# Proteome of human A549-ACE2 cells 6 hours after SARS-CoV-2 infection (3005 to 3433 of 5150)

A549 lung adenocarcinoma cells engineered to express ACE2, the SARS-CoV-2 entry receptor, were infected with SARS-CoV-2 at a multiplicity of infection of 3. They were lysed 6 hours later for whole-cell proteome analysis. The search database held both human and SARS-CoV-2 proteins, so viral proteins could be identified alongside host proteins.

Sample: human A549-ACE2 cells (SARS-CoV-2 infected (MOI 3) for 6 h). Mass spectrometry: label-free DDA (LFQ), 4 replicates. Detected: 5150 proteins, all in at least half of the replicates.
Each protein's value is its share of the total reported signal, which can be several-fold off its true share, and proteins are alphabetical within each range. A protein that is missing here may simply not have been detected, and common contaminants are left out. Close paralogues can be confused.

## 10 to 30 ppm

| gene | protein name |
| --- | --- |
| ABCB10 | ATP-binding cassette sub-family B member 10, mitochondrial |
| ABLIM1 | Actin-binding LIM protein 1 |
| ACOT9 | Acyl-coenzyme A thioesterase 9, mitochondrial |
| ACSL4 | Long-chain-fatty-acid--CoA ligase 4 |
| ACYP1 | Acylphosphatase-1 |
| ADA | Adenosine deaminase |
| ADRM1 | Proteasomal ubiquitin receptor ADRM1 |
| AGO2 | Protein argonaute-2 |
| AGTRAP | Type-1 angiotensin II receptor-associated protein |
| AIDA | Axin interactor, dorsalization-associated protein |
| ALG6 | Dolichyl pyrophosphate Man9GlcNAc2 alpha-1,3-glucosyltransferase |
| ALG8 | Dolichyl pyrophosphate Glc1Man9GlcNAc2 alpha-1,3-glucosyltransferase |
| AP1S2 | AP-1 complex subunit sigma-2 |
| APIP | Methylthioribulose-1-phosphate dehydratase |
| APP | Amyloid-beta precursor protein |
| ARIH2 | E3 ubiquitin-protein ligase ARIH2 |
| ARL2BP | ADP-ribosylation factor-like protein 2-binding protein |
| ARMCX3 | Armadillo repeat-containing X-linked protein 3 |
| ARRB2 | Beta-arrestin-2 |
| ASAH1 | Acid ceramidase |
| ASRGL1 | Isoaspartyl peptidase/L-asparaginase |
| ATAD2 | ATPase family AAA domain-containing protein 2 |
| ATG7 | Ubiquitin-like modifier-activating enzyme ATG7 |
| ATRX | Transcriptional regulator ATRX |
| ATXN7L3B | Ataxin-7-like protein 3B |
| B4GAT1 | Beta-1,4-glucuronyltransferase 1 |
| BCS1L | Mitochondrial chaperone BCS1 |
| BLOC1S2 | Biogenesis of lysosome-related organelles complex 1 subunit 2 |
| BNIP1 | Vesicle transport protein SEC20 |
| BOD1 | Biorientation of chromosomes in cell division protein 1 |
| BOD1L1 | Biorientation of chromosomes in cell division protein 1-like 1 |
| BPTF | Nucleosome-remodeling factor subunit BPTF |
| BRD3 | Bromodomain-containing protein 3 |
| BRD8 | Bromodomain-containing protein 8 |
| BRI3BP | BRI3-binding protein |
| BRK1 | Protein BRICK1 |
| C11orf68 | UPF0696 protein C11orf68 |
| CA12 | Carbonic anhydrase 12 |
| CAMK1 | Calcium/calmodulin-dependent protein kinase type 1 |
| CAMK2G | Calcium/calmodulin-dependent protein kinase type II subunit gamma |
| CASP2 | Caspase-2 |
| CCDC51 | Mitochondrial potassium channel |
| CCDC59 | Thyroid transcription factor 1-associated protein 26 |
| CCS | Copper chaperone for superoxide dismutase |
| CD151 | CD151 antigen |
| CD276 | CD276 antigen |
| CD99L2 | CD99 antigen-like protein 2 |
| CDC42BPA | Serine/threonine-protein kinase MRCK alpha |
| CDK2AP1/CDK2AP2 | Cyclin-dependent kinase 2-associated protein 1 |
| CDKAL1 | Threonylcarbamoyladenosine tRNA methylthiotransferase |
| CDKN2AIPNL | CDKN2AIP N-terminal-like protein |
| CENPF | Centromere protein F |
| CENPM | Centromere protein M |
| CEP55 | Centrosomal protein of 55 kDa |
| CERT1 | Ceramide transfer protein |
| CHAMP1 | Chromosome alignment-maintaining phosphoprotein 1 |
| CHEK1 | Serine/threonine-protein kinase Chk1 |
| CHRAC1 | Chromatin accessibility complex protein 1 |
| CLCC1 | Chloride channel CLIC-like protein 1 |
| CLPTM1L | Lipid scramblase CLPTM1L |
| CMC1 | COX assembly mitochondrial protein homolog |
| CMC2 | COX assembly mitochondrial protein 2 homolog |
| CMSS1 | Protein CMSS1 |
| CNOT11 | CCR4-NOT transcription complex subunit 11 |
| COA4 | Cytochrome c oxidase assembly factor 4 homolog, mitochondrial |
| COG2 | Conserved oligomeric Golgi complex subunit 2 |
| COG5 | Conserved oligomeric Golgi complex subunit 5 |
| COQ5 | 2-methoxy-6-polyprenyl-1,4-benzoquinol methylase, mitochondrial |
| CPPED1 | Serine/threonine-protein phosphatase CPPED1 |
| CPSF4 | Cleavage and polyadenylation specificity factor subunit 4 |
| CREB1 | Cyclic AMP-responsive element-binding protein 1 |
| CRELD2 | Protein disulfide isomerase CRELD2 |
| CRYZL1 | Quinone oxidoreductase-like protein 1 |
| CTSA | Lysosomal protective protein |
| CUX1 | Protein CASP |
| CWC15 | Spliceosome-associated protein CWC15 homolog |
| CXADR | Coxsackievirus and adenovirus receptor |
| DBT | Lipoamide acyltransferase component of branched-chain alpha-keto acid dehydrogenase complex, mitochondrial |
| DCAKD | Dephospho-CoA kinase domain-containing protein |
| DCK | Deoxycytidine kinase |
| DCUN1D1 | DCN1-like protein 1 |
| DDAH2 | Putative hydrolase DDAH2 |
| DEGS1 | Sphingolipid delta(4)-desaturase DES1 |
| DHPS | Deoxyhypusine synthase |
| DICER1 | Endoribonuclease Dicer |
| DNAJC10 | DnaJ homolog subfamily C member 10 |
| DNAJC17 | DnaJ homolog subfamily C member 17 |
| DPH1 | 2-(3-amino-3-carboxypropyl)histidine synthase subunit 1 |
| DPM1 | Dolichol-phosphate mannosyltransferase subunit 1 |
| DUS1L | tRNA-dihydrouridine(16/17) synthase [NAD(P)(+)]-like |
| DUSP12 | Dual specificity protein phosphatase 12 |
| DVL2 | Segment polarity protein dishevelled homolog DVL-2 |
| DYNC2H1 | Cytoplasmic dynein 2 heavy chain 1 |
| EED | Polycomb protein EED |
| EFL1 | Elongation factor-like GTPase 1 |
| EHD2 | EH domain-containing protein 2 |
| EIF2B4 | Translation initiation factor eIF2B subunit delta |
| ELOVL5 | Very long chain fatty acid elongase 5 |
| ELP3 | Elongator complex protein 3 |
| EMC3 | ER membrane protein complex subunit 3 |
| ERC1 | ELKS/Rab6-interacting/CAST family member 1 |
| ERCC2 | General transcription and DNA repair factor IIH helicase subunit XPD |
| ERGIC3 | Endoplasmic reticulum-Golgi intermediate compartment protein 3 |
| ETHE1 | Persulfide dioxygenase ETHE1, mitochondrial |
| EXOC2 | Exocyst complex component 2 |
| EXOC3 | Exocyst complex component 3 |
| EXOSC1 | Exosome complex component CSL4 |
| FAM107B | Protein FAM107B |
| FAM91A1 | Protein FAM91A1 |
| FLAD1 | FAD synthase |
| FOXK2 | Forkhead box protein K2 |
| GABARAP | Gamma-aminobutyric acid receptor-associated protein |
| GATB | Glutamyl-tRNA(Gln) amidotransferase subunit B, mitochondrial |
| GATC | Glutamyl-tRNA(Gln) amidotransferase subunit C, mitochondrial |
| GATD1 | Glutamine amidotransferase-like class 1 domain-containing protein 1 |
| GEMIN6 | Gem-associated protein 6 |
| GET4 | Golgi to ER traffic protein 4 homolog |
| GHITM | Growth hormone-inducible transmembrane protein |
| GIT1 | ARF GTPase-activating protein GIT1 |
| GLDC | Glycine dehydrogenase (decarboxylating), mitochondrial |
| GLRX | Glutaredoxin-1 |
| GLTP | Glycolipid transfer protein |
| GMDS | GDP-mannose 4,6 dehydratase |
| GMPR2 | GMP reductase 2 |
| GOLGA5 | Golgin subfamily A member 5 |
| GOLM1 | Golgi membrane protein 1 |
| GOLPH3 | Golgi phosphoprotein 3 |
| GOLPH3L | Golgi phosphoprotein 3-like |
| GON7 | EKC/KEOPS complex subunit GON7 |
| GPD1L | Glycerol-3-phosphate dehydrogenase 1-like protein |
| GPT2 | Alanine aminotransferase 2 |
| GPX8 | Probable glutathione peroxidase 8 |
| GRIPAP1 | GRIP1-associated protein 1 |
| GSK3B | Glycogen synthase kinase-3 beta |
| GTF2A1 | Transcription initiation factor IIA subunit 1 |
| GTF2E2 | Transcription initiation factor IIE subunit beta |
| HAUS1 | HAUS augmin-like complex subunit 1 |
| HDDC3 | Guanosine-3',5'-bis(diphosphate) 3'-pyrophosphohydrolase MESH1 |
| HDGFL3 | Hepatoma-derived growth factor-related protein 3 |
| HERC4 | Probable E3 ubiquitin-protein ligase HERC4 |
| HINT3 | Adenosine 5'-monophosphoramidase HINT3 |
| HIP1R | Huntingtin-interacting protein 1-related protein |
| HIRIP3 | HIRA-interacting protein 3 |
| HMMR | Hyaluronan mediated motility receptor |
| HOOK3 | Protein Hook homolog 3 |
| HTATIP2 | Protein HTATIP2 |
| IBA57 | Iron-sulfur cluster assembly factor IBA57, mitochondrial |
| ILVBL | 2-hydroxyacyl-CoA lyase 2 |
| INCENP | Inner centromere protein |
| INTS13 | Integrator complex subunit 13 |
| INTS7 | Integrator complex subunit 7 |
| IRAK1 | Interleukin-1 receptor-associated kinase 1 |
| IRF3 | Interferon regulatory factor 3 |
| ITPR1 | Inositol 1,4,5-trisphosphate-gated calcium channel ITPR1 |
| KCTD5 | BTB/POZ domain-containing protein KCTD5 |
| KIF13B | Kinesin-like protein KIF13B |
| KIF1A | Kinesin-like protein KIF1A |
| KIF22 | Kinesin-like protein KIF22 |
| KLC4 | Kinesin light chain 4 |
| LAGE3 | EKC/KEOPS complex subunit LAGE3 |
| LAMTOR2 | Ragulator complex protein LAMTOR2 |
| LANCL2 | LanC-like protein 2 |
| LCMT1 | Leucine carboxyl methyltransferase 1 |
| LEMD2 | LEM domain-containing protein 2 |
| LEMD3 | Inner nuclear membrane protein Man1 |
| LIMS1 | LIM and senescent cell antigen-like-containing domain protein 1 |
| LIN28B | Protein lin-28 homolog B |
| LMAN2L | VIP36-like protein |
| LNPK | Endoplasmic reticulum junction formation protein lunapark |
| LRRFIP2 | Leucine-rich repeat flightless-interacting protein 2 |
| LSM14B | Protein LSM14 homolog B |
| LTN1 | E3 ubiquitin-protein ligase listerin |
| LUZP1 | Leucine zipper protein 1 |
| MAGT1 | Dolichyl-diphosphooligosaccharide--protein glycosyltransferase subunit MAGT1 |
| MAP1S | Microtubule-associated protein 1S |
| MAP2K3 | Dual specificity mitogen-activated protein kinase kinase 3 |
| MAP2K4 | Dual specificity mitogen-activated protein kinase kinase 4 |
| MAP2K7 | Dual specificity mitogen-activated protein kinase kinase 7 |
| MAP4K4 | Mitogen-activated protein kinase kinase kinase kinase 4 |
| MAPKAPK2 | MAP kinase-activated protein kinase 2 |
| MARCKSL1 | MARCKS-related protein |
| MARK2 | Serine/threonine-protein kinase MARK2 |
| MAX | Protein max |
| MBOAT7 | Membrane-bound acylglycerophosphatidylinositol O-acyltransferase MBOAT7 |
| MCAT | Malonyl-CoA-acyl carrier protein transacylase, mitochondrial |
| MCRIP1 | Mapk-regulated corepressor-interacting protein 1 |
| MEAK7 | MTOR-associated protein MEAK7 |
| MIEN1 | Migration and invasion enhancer 1 |
| MKRN2 | E3 ubiquitin-protein ligase makorin-2 |
| MMGT1 | ER membrane protein complex subunit 5 |
| MOB4 | MOB-like protein phocein |
| MOCS2 | Molybdopterin synthase catalytic subunit |
| MON2 | Protein MON2 homolog |
| MPHOSPH6 | M-phase phosphoprotein 6 |
| MPHOSPH8 | M-phase phosphoprotein 8 |
| MPP1 | 55 kDa erythrocyte membrane protein |
| MRPL18 | Large ribosomal subunit protein uL18m |
| MRPL21 | Large ribosomal subunit protein bL21m |
| MRPL22 | Large ribosomal subunit protein uL22m |
| MRPL23 | Large ribosomal subunit protein uL23m |
| MRPL24 | Large ribosomal subunit protein uL24m |
| MRPL32 | Large ribosomal subunit protein bL32m |
| MRPL42 | Large ribosomal subunit protein mL42 |
| MRPL54 | Large ribosomal subunit protein mL54 |
| MRPL57 | Large ribosomal subunit protein mL63 |
| MRPL58 | Large ribosomal subunit protein mL62 |
| MRPS10 | Small ribosomal subunit protein uS10m |
| MRPS15 | Small ribosomal subunit protein uS15m |
| MRPS18A | Large ribosomal subunit protein mL66 |
| MSH3 | DNA mismatch repair protein Msh3 |
| MT-ATP6 | ATP synthase F(0) complex subunit a |
| MT2A/MT1X/MT1G | Metallothionein-2 |
| MTARC1 | Mitochondrial amidoxime-reducing component 1 |
| MVD | Diphosphomevalonate decarboxylase |
| MYCBP2 | E3 ubiquitin-protein ligase MYCBP2 |
| MYEF2 | Myelin expression factor 2 |
| MYO1E | Unconventional myosin-Ie |
| NACC1 | Nucleus accumbens-associated protein 1 |
| NAPG | Gamma-soluble NSF attachment protein |
| NARS2 | Asparaginyl-tRNA synthetase |
| NBN | Nibrin |
| NCAPD3 | Condensin-2 complex subunit D3 |
| NCAPG2 | Condensin-2 complex subunit G2 |
| NDUFS4 | NADH dehydrogenase [ubiquinone] iron-sulfur protein 4, mitochondrial |
| NDUFS5 | NADH dehydrogenase [ubiquinone] iron-sulfur protein 5 |
| NDUFS6 | NADH dehydrogenase [ubiquinone] iron-sulfur protein 6, mitochondrial |
| NECAP1 | Adaptin ear-binding coat-associated protein 1 |
| NEK7 | Serine/threonine-protein kinase Nek7 |
| NHERF2 | Na(+)/H(+) exchange regulatory cofactor NHE-RF2 |
| NIPSNAP3A | Protein NipSnap homolog 3A |
| NIT1 | Deaminated glutathione amidase |
| NLE1 | Notchless protein homolog 1 |
| NME4 | Nucleoside diphosphate kinase, mitochondrial |
| NOL12 | Nucleolar protein 12 |
| NPC1 | NPC intracellular cholesterol transporter 1 |
| NUB1 | NEDD8 ultimate buster 1 |
| NUDT12 | NAD-capped RNA hydrolase NUDT12 |
| NUDT19 | Acyl-coenzyme A diphosphatase NUDT19 |
| OCRL | Inositol polyphosphate 5-phosphatase OCRL |
| ORC3 | Origin recognition complex subunit 3 |
| ORC5 | Origin recognition complex subunit 5 |
| ORMDL2 | ORM1-like protein 2 |
| OSBPL8 | Oxysterol-binding protein-related protein 8 |
| OTUD6B | Deubiquitinase OTUD6B |
| PAK1 | Serine/threonine-protein kinase PAK 1 |
| PANK4 | 4'-phosphopantetheine phosphatase |
| PARD3 | Partitioning defective 3 homolog |
| PARVA | Alpha-parvin |
| PATL1 | Protein PAT1 homolog 1 |
| PDIA5 | Protein disulfide-isomerase A5 |
| PDXP | Chronophin |
| PDZD11 | PDZ domain-containing protein 11 |
| PHAX | Phosphorylated adapter RNA export protein |
| PHC2 | Polyhomeotic-like protein 2 |
| PIK3C2A | Phosphatidylinositol 4-phosphate 3-kinase C2 domain-containing subunit alpha |
| PINX1 | PIN2/TERF1-interacting telomerase inhibitor 1 |
| PLCB3 | 1-phosphatidylinositol 4,5-bisphosphate phosphodiesterase beta-3 |
| PLK1 | Serine/threonine-protein kinase PLK1 |
| POLD3 | DNA polymerase delta subunit 3 |
| POLE4 | DNA polymerase epsilon subunit 4 |
| POLR2D | DNA-directed RNA polymerase II subunit RPB4 |
| POLR3B | DNA-directed RNA polymerase III subunit RPC2 |
| POLR3C | DNA-directed RNA polymerase III subunit RPC3 |
| POLR3D | DNA-directed RNA polymerase III subunit RPC4 |
| POLR3E | DNA-directed RNA polymerase III subunit RPC5 |
| POLR3F | DNA-directed RNA polymerase III subunit RPC6 |
| POP7 | Ribonuclease P protein subunit p20 |
| POU2F1 | POU domain, class 2, transcription factor 1 |
| PPCS | Phosphopantothenate--cysteine ligase |
| PPHLN1 | Periphilin-1 |
| PPIL2 | RING-type E3 ubiquitin-protein ligase PPIL2 |
| PPP1R11 | E3 ubiquitin-protein ligase PPP1R11 |
| PPP2R5E | Serine/threonine-protein phosphatase 2A 56 kDa regulatory subunit epsilon isoform |
| PPP6C | Serine/threonine-protein phosphatase 6 catalytic subunit |
| PRC1 | Protein regulator of cytokinesis 1 |
| PRKAB1 | 5'-AMP-activated protein kinase subunit beta-1 |
| PRPF39 | Pre-mRNA-processing factor 39 |
| PRXL2A | Peroxiredoxin-like 2A |
| PSME4 | Proteasome activator complex subunit 4 |
| PTER | N-acetyltaurine hydrolase |
| PTK7 | Inactive tyrosine-protein kinase 7 |
| PVR | Poliovirus receptor |
| QDPR | Dihydropteridine reductase |
| RAB11B | Ras-related protein Rab-11B |
| RAB11FIP1 | Rab11 family-interacting protein 1 |
| RAB23 | Ras-related protein Rab-23 |
| RAB9A | Ras-related protein Rab-9A |
| RABGAP1 | Rab GTPase-activating protein 1 |
| RAC3 | Ras-related C3 botulinum toxin substrate 3 |
| RAD23A | UV excision repair protein RAD23 homolog A |
| RAD54L2 | Helicase ARIP4 |
| RBM19 | Probable RNA-binding protein 19 |
| RBMS1 | RNA-binding motif, single-stranded-interacting protein 1 |
| RBX1 | E3 ubiquitin-protein ligase RBX1 |
| RDH13 | Retinol dehydrogenase 13 |
| RER1 | Protein RER1 |
| RFK | Riboflavin kinase |
| RFT1 | Man(5)GlcNAc(2)-PP-dolichol translocation protein RFT1 |
| RIMOC1 | RAB7A-interacting MON1-CCZ1 complex subunit 1 |
| RING1 | E3 ubiquitin-protein ligase RING1 |
| RNMT | mRNA cap guanine-N(7) methyltransferase |
| ROMO1 | Reactive oxygen species modulator 1 |
| RPAP2 | Putative RNA polymerase II subunit B1 CTD phosphatase RPAP2 |
| RPF1 | Ribosome production factor 1 |
| RPP38 | Ribonuclease P protein subunit p38 |
| RPP40 | Ribonuclease P protein subunit p40 |
| RPS19BP1 | Active regulator of SIRT1 |
| RPS6KB1 | Ribosomal protein S6 kinase beta-1 |
| RPUSD2 | Pseudouridylate synthase RPUSD2 |
| RRAS2 | Ras-related protein R-Ras2 |
| RRP36 | Ribosomal RNA processing protein 36 homolog |
| RSBN1L | Lysine-specific demethylase RSBN1L |
| RTF2 | Replication termination factor 2 |
| SAMD4B | Protein Smaug homolog 2 |
| SBNO1 | Protein strawberry notch homolog 1 |
| SCAF1 | Splicing factor, arginine/serine-rich 19 |
| SCAMP1 | Secretory carrier-associated membrane protein 1 |
| SCLY | Selenocysteine lyase |
| SCML2 | Sex comb on midleg-like protein 2 |
| SCYL2 | SCY1-like protein 2 |
| SDHC | Succinate dehydrogenase cytochrome b560 subunit, mitochondrial |
| SEC24A | Protein transport protein Sec24A |
| SEC24D | Protein transport protein Sec24D |
| SEC62 | Translocation protein SEC62 |
| SEL1L | Protein sel-1 homolog 1 |
| SEPTIN10 | Septin-10 |
| SEPTIN6 | Septin-6 |
| SESN2 | Sestrin-2 |
| SH3KBP1 | SH3 domain-containing kinase-binding protein 1 |
| SH3PXD2B | SH3 and PX domain-containing protein 2B |
| SHMT1 | Serine hydroxymethyltransferase, cytosolic |
| SHOC2 | Leucine-rich repeat protein SHOC-2 |
| SLC25A22 | Mitochondrial glutamate carrier 1 |
| SLC39A10 | Zinc transporter ZIP10 |
| SLC5A6 | Sodium-dependent multivitamin transporter |
| SMAD2 | Mothers against decapentaplegic homolog 2 |
| SMAD4 | Mothers against decapentaplegic homolog 4 |
| SMARCA1 | SWI/SNF-related matrix-associated actin-dependent regulator of chromatin subfamily A member 1 |
| SMARCAD1 | SWI/SNF-related matrix-associated actin-dependent regulator of chromatin subfamily A containing DEAD/H box 1 |
| SMC6 | Structural maintenance of chromosomes protein 6 |
| SMN1 | Survival motor neuron protein |
| SMPD4 | Sphingomyelin phosphodiesterase 4 |
| SMYD5 | Protein-lysine N-trimethyltransferase SMYD5 |
| SNF8 | Vacuolar-sorting protein SNF8 |
| SNTB2 | Beta-2-syntrophin |
| SNX17 | Sorting nexin-17 |
| SPAG7 | Sperm-associated antigen 7 |
| SPDL1 | Protein Spindly |
| SPECC1 | Cytospin-B |
| SPTLC2 | Serine palmitoyltransferase 2 |
| SRFBP1 | Serum response factor-binding protein 1 |
| SSNA1 | Microtubule nucleation factor SSNA1 |
| STAM2 | Signal transducing adapter molecule 2 |
| STAMBP | STAM-binding protein |
| STAU2 | Double-stranded RNA-binding protein Staufen homolog 2 |
| STEAP3 | Metalloreductase STEAP3 |
| STIM1 | Stromal interaction molecule 1 |
| SUGP1 | SURP and G-patch domain-containing protein 1 |
| SUZ12 | Polycomb protein SUZ12 |
| TARBP2 | RISC-loading complex subunit TARBP2 |
| TATDN1 | Deoxyribonuclease TATDN1 |
| TBCC | Tubulin-specific chaperone C |
| TERF2 | Telomeric repeat-binding factor 2 |
| TFB1M | Dimethyladenosine transferase 1, mitochondrial |
| THOC6 | THO complex subunit 6 |
| TIMM17B | Mitochondrial import inner membrane translocase subunit Tim17-B |
| TIMM23/TIMM23B | Mitochondrial import inner membrane translocase subunit Tim23 |
| TMCO1 | Calcium load-activated calcium channel |
| TMED1 | Transmembrane emp24 domain-containing protein 1 |
| TMEM209 | Transmembrane protein 209 |
| TMEM263 | Transmembrane protein 263 |
| TMSB15B/TMSB15A | Thymosin beta-15B |
| TMUB1 | Transmembrane and ubiquitin-like domain-containing protein 1 |
| TOE1 | Target of EGR1 protein 1 |
| TOM1 | Target of Myb1 membrane trafficking protein |
| TOMM7 | Mitochondrial import receptor subunit TOM7 homolog |
| TOR3A | Torsin-3A |
| TPMT | Thiopurine S-methyltransferase |
| TPP1 | Tripeptidyl-peptidase 1 |
| TRAF2 | TNF receptor-associated factor 2 |
| TRAM1 | Translocating chain-associated membrane protein 1 |
| TRIM23 | E3 ubiquitin-protein ligase TRIM23 |
| TRIM65 | E3 ubiquitin-protein ligase TRIM65 |
| TRMT10A | tRNA methyltransferase 10 homolog A |
| TRMT61A | tRNA (adenine(58)-N(1))-methyltransferase catalytic subunit TRMT61A |
| TRRAP | Transformation/transcription domain-associated protein |
| TSPO | Translocator protein |
| TTC9C | Tetratricopeptide repeat protein 9C |
| TTK | Dual specificity protein kinase TTK |
| TTN | Titin |
| TUT4 | Terminal uridylyltransferase 4 |
| UBE2D2 | Ubiquitin-conjugating enzyme E2 D2 |
| UBE2H | Ubiquitin-conjugating enzyme E2 H |
| UBE2Q1 | Ubiquitin-conjugating enzyme E2 Q1 |
| UBE4A | Ubiquitin conjugation factor E4 A |
| UBL7 | Ubiquitin-like protein 7 |
| UQCC2 | Ubiquinol-cytochrome c reductase complex assembly factor 2 |
| URM1 | Ubiquitin-related modifier 1 |
| USP11 | Ubiquitin carboxyl-terminal hydrolase 11 |
| USP16 | Ubiquitin carboxyl-terminal hydrolase 16 |
| USP28 | Ubiquitin carboxyl-terminal hydrolase 28 |
| USP47 | Ubiquitin carboxyl-terminal hydrolase 47 |
| USP48 | Ubiquitin carboxyl-terminal hydrolase 48 |
| VMP1 | Vacuole membrane protein 1 |
| VPS33B | Vacuolar protein sorting-associated protein 33B |
| VPS53 | Vacuolar protein sorting-associated protein 53 homolog |
| VTI1B | Vesicle transport through interaction with t-SNAREs homolog 1B |
| WAC | WW domain-containing adapter protein with coiled-coil |
| WASF2 | Actin-binding protein WASF2 |
| WASL | Actin nucleation-promoting factor WASL |
| WDR4 | tRNA (guanine-N(7)-)-methyltransferase non-catalytic subunit WDR4 |
| WDR48 | WD repeat-containing protein 48 |
| WDR55 | WD repeat-containing protein 55 |
| WDR6 | tRNA (34-2'-O)-methyltransferase regulator WDR6 |
| WIZ | Protein Wiz |
| XRCC4 | DNA repair protein XRCC4 |
| YAP1 | Transcriptional coactivator YAP1 |
| YEATS4 | YEATS domain-containing protein 4 |
| YIPF5 | Protein YIPF5 |
| YJU2 | Splicing factor YJU2 |
| ZC3H7A | Zinc finger CCCH domain-containing protein 7A |
| ZC3HC1 | Zinc finger C3HC-type protein 1 |
| ZFYVE16 | Zinc finger FYVE domain-containing protein 16 |
| ZNF428 | Zinc finger protein 428 |
| ZNF503 | Zinc finger protein 503 |
| ZNF622 | Cytoplasmic 60S subunit biogenesis factor ZNF622 |
| ZNF703 | Zinc finger protein 703 |
| ZNHIT2 | Zinc finger HIT domain-containing protein 2 |
| ZNHIT6 | Box C/D snoRNA protein 1 |